**Protein content of the mouse abdominal aorta in transgene-negative control mice fed D-alanine (rows 1–273 of 821)**

Abdominal aortas came from Cre-positive, transgene-negative littermate control mice that drank D-alanine for three months. In transgenic mice of this model, endothelial yeast D-amino acid oxidase turns D-alanine into a source of hydrogen peroxide, and the abdominal aorta goes on to form aneurysms. These controls lack the enzyme and show the baseline abdominal aortic proteome. Whole tissue was digested and proteins were quantified by label-free spectral counting.

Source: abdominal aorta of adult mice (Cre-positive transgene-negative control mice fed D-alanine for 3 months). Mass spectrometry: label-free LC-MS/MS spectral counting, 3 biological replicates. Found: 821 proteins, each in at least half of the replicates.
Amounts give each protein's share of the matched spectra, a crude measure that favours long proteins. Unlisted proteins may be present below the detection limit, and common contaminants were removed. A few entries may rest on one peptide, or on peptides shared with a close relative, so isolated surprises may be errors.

Gene,Abundance (%),Seen in
Actb,3.8,3/3
Myh11,3.6,3/3
Vim,3,3/3
Hbb-b1,2.3,3/3
Flna,2.3,3/3
Acta2,1.6,3/3
Ahnak,1.3,3/3
Hba,1.3,3/3
Tagln,1.2,3/3
Vcl,1.1,3/3
H2bc7,0.88,3/3
Hba-a1,0.86,3/3
Gstm1,0.85,3/3
Cnn1,0.83,3/3
Tln1,0.81,3/3
Lmna,0.76,3/3
Tpm3,0.73,3/3
Atp5f1b,0.72,3/3
Col14a1,0.69,3/3
Cald1,0.67,3/3
Lum,0.65,3/3
Sptan1,0.59,3/3
Aco2,0.56,3/3
Alb,0.56,3/3
H4c1,0.56,3/3
Tpm1,0.54,3/3
Col6a3,0.53,3/3
Anxa2,0.52,3/3
Actn4,0.52,3/3
Actn1,0.52,3/3
Tpm2,0.5,3/3
Tagln2,0.49,3/3
Eno1,0.49,3/3
Myh9,0.48,3/3
Hbb-bs,0.47,3/3
Acaa2,0.46,3/3
Lpp,0.44,3/3
Ca2,0.44,3/3
Eef1a1,0.44,3/3
Fbln5,0.44,3/3
Tubb4b,0.44,3/3
Ogn,0.43,3/3
Cavin1,0.41,3/3
Hspa5,0.41,3/3
Ehd2,0.4,3/3
Aldh2,0.39,3/3
Tuba1b,0.39,3/3
Fn1,0.37,3/3
Msn,0.37,3/3
Atp5f1a,0.37,3/3
Hspa8,0.36,3/3
Col1a1,0.36,3/3
Prelp,0.35,3/3
Gapdh,0.35,3/3
Hadhb,0.34,3/3
Hadha,0.34,3/3
Fabp4,0.33,3/3
Plec,0.33,3/3
Myh10,0.32,3/3
Hspd1,0.3,3/3
Gsn,0.3,3/3
Pc,0.29,3/3
Dpysl2,0.29,3/3
P4hb,0.29,3/3
Serpina1a,0.28,3/3
Myl6,0.28,3/3
Tagln3,0.28,3/3
Cs,0.28,3/3
Pdia3,0.27,3/3
Anxa5,0.27,3/3
H2ac4,0.27,3/3
Acat1,0.27,3/3
Flnb,0.26,3/3
Sptbn1,0.26,3/3
Ckm,0.26,3/3
Zyx,0.26,3/3
Aldoa,0.25,3/3
Hspa9,0.25,3/3
Ca3,0.25,3/3
Mylk,0.24,3/3
Aldh6a1,0.24,3/3
Myl3,0.24,3/3
Mdh2,0.23,3/3
Etfa,0.23,3/3
Acadm,0.23,3/3
Smtn,0.22,3/3
Apoa1,0.21,3/3
Calr,0.21,3/3
Anxa1,0.21,3/3
Acadl,0.21,3/3
Tns1,0.21,3/3
Uqcrc2,0.2,3/3
Pdhb,0.2,3/3
Dpysl3,0.2,3/3
Anxa6,0.2,3/3
Fasn,0.2,3/3
Fh,0.2,3/3
Lmnb1,0.19,3/3
Spta1,0.19,3/3
Cltc,0.19,3/3
Hnrnpa2b1,0.19,3/3
Col1a2,0.19,3/3
Cav1,0.18,3/3
Ptgis,0.18,3/3
Tpi1,0.18,3/3
Wdr1,0.18,3/3
Ces1d,0.18,3/3
Tkt,0.18,3/3
Hsp90ab1,0.18,3/3
Pzp,0.18,3/3
Pkm,0.18,3/3
Glud1,0.18,3/3
Hspg2,0.17,3/3
Hspb1,0.17,3/3
Serpinc1,0.17,3/3
Tmsb4x,0.17,3/3
Prdx2,0.17,3/3
Aoc3,0.17,3/3
C3,0.16,3/3
Etfb,0.16,3/3
Acsl1,0.16,3/3
Vdac1,0.16,3/3
Gstp1,0.16,3/3
Fblim1,0.16,3/3
Ogdh,0.16,3/3
Arhgdia,0.16,3/3
Serpinh1,0.16,3/3
Acadvl,0.16,3/3
Pgk1,0.16,3/3
Cavin2,0.16,3/3
Calm1,0.16,3/3
Ywhaz,0.16,3/3
Hsp90b1,0.16,3/3
Gpd2,0.15,3/3
Gpi,0.15,3/3
Myl12b,0.15,3/3
Dstn,0.15,3/3
Dcn,0.15,3/3
Aspn,0.15,3/3
Hsp90aa1,0.15,3/3
Serpina3k,0.15,3/3
Ckb,0.15,3/3
Ppia,0.14,3/3
Myo1c,0.14,3/3
Epb41l2,0.14,3/3
Ucp1,0.14,3/3
Tf,0.14,3/3
Prdx1,0.14,3/3
Prph,0.14,3/3
Hspa2,0.14,3/3
Sptb,0.13,3/3
Uqcrc1,0.13,3/3
Immt,0.13,3/3
Sdha,0.13,3/3
Anxa3,0.13,3/3
Tnxb,0.13,3/3
Eci1,0.13,3/3
Hadh,0.13,3/3
Ca1,0.13,3/3
Vcp,0.13,3/3
Cnn3,0.13,3/3
Akap12,0.13,3/3
Pgm5,0.13,3/3
Plin1,0.12,3/3
Ces1c,0.12,3/3
Pdlim1,0.12,3/3
Oxct1,0.12,3/3
Ywhab,0.12,3/3
Decr1,0.12,3/3
Idh1,0.12,3/3
Pfn1,0.12,3/3
Csrp1,0.12,3/3
Bcam,0.12,3/3
Anpep,0.12,3/3
Entpd2,0.12,3/3
Sucla2,0.11,3/3
Cox5a,0.11,3/3
Cat,0.11,3/3
Mug1,0.11,3/3
Tgm2,0.11,3/3
Sod3,0.11,3/3
Cbr2,0.11,3/3
Slc4a1,0.11,3/3
Lamc1,0.11,3/3
Tubb5,0.11,3/3
Csrp2,0.11,3/3
Ezr,0.11,3/3
Pdlim7,0.11,3/3
Cycs,0.1,3/3
Hnrnpk,0.1,3/3
Ltbp4,0.1,3/3
Ank1,0.1,3/3
Pdlim3,0.1,3/3
Pdia6,0.1,3/3
Ubb,0.1,3/3
Rcn3,0.1,3/3
Tubb1,0.1,3/3
Svs6,0.1,2/3
Vwf,0.098,3/3
Fga,0.097,3/3
Nid1,0.097,3/3
Mdh1,0.097,3/3
Actr3,0.097,3/3
Tpm4,0.097,3/3
H3-5,0.097,3/3
Eef2,0.097,3/3
Vdac2,0.097,3/3
Idh2,0.097,3/3
Calu,0.097,3/3
Ahnak2,0.097,3/3
Pebp1,0.097,3/3
Fmo2,0.097,3/3
Fmod,0.097,3/3
Ehd4,0.092,3/3
Dlat,0.092,3/3
Nme1,0.092,3/3
Cyb5r3,0.092,3/3
Eno3,0.092,3/3
Rpn1,0.092,3/3
Septin2,0.092,3/3
Lgals1,0.091,3/3
Uba1,0.091,3/3
Cap1,0.091,3/3
Sorbs2,0.091,3/3
Cox4i1,0.087,3/3
Cyc1,0.087,3/3
Clu,0.087,3/3
Fgg,0.087,3/3
Rras,0.086,3/3
Capza2,0.086,3/3
Ilk,0.086,3/3
Des,0.086,3/3
Ndufs1,0.082,2/3
Idh3g,0.082,3/3
Idh3a,0.082,3/3
Cyb5a,0.082,3/3
Phb2,0.082,3/3
Ehd1,0.082,3/3
Ran,0.082,3/3
Pecam1,0.082,3/3
Gpx1,0.082,3/3
Echs1,0.082,3/3
Nsfl1c,0.082,3/3
Col18a1,0.082,3/3
Cavin3,0.082,3/3
Ywhah,0.082,3/3
Rplp2,0.082,3/3
Ttr,0.081,3/3
Cdh13,0.081,3/3
Ppib,0.081,3/3
Plin4,0.081,3/3
Serpina1b,0.081,3/3
Fgb,0.081,3/3
Fmo1,0.081,3/3
Ybx1,0.081,3/3
Mtco2,0.077,3/3
Selenbp1,0.077,3/3
Ptbp1,0.077,3/3
Dlst,0.077,3/3
Mb,0.077,3/3
Add1,0.076,3/3
Sncg,0.076,3/3
Lmcd1,0.076,3/3
Actn3,0.076,3/3
Myl9,0.076,3/3
Eprs1,0.076,3/3
Rpn2,0.076,3/3
Blvrb,0.076,3/3
Pdlim5,0.076,3/3
Hnrnpl,0.076,2/3
Pcca,0.072,2/3
H1-2,0.071,3/3
Lamb2,0.071,3/3

Actin, smooth-muscle myosin Myh11, vimentin, filamin-A, transgelin and calponin lead the list, as expected for a vessel wall built mostly of smooth muscle. Extracellular matrix proteins such as collagen XIV, lumican, mimecan, fibulin-5 and collagen VI are also prominent. Hemoglobin, erythrocyte spectrin and albumin reflect retained blood, and von Willebrand factor marks the endothelium.